Title: Elongation factor Tu, chloroplastic (CHLRE_12g516200v5) in Chlamydomonas reinhardtii

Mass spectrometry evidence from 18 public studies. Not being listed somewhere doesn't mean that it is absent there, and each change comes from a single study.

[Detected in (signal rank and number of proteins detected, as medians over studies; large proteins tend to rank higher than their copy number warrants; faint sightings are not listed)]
• cultured cells: no. 22 of 2600 (12 studies, middle half 10 to 52)

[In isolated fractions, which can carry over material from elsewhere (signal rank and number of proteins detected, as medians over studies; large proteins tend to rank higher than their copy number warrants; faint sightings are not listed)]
• cultured cells, membranes: no. 12 of 1800 (1 study)
• cultured cells, thylakoids: no. 54 of 2200 (1 study)
• cilia: no. 130 of 1100 (1 study)
• cultured cells, cilia: no. 160 of 820 (1 study)
• cultured cells, nucleus: no. 130 of 460 (1 study)
• thylakoids, BN-PAGE gel region: no. 240 of 820 (1 study)
• cultured cells, thylakoid membranes: no. 300 of 1300 (1 study)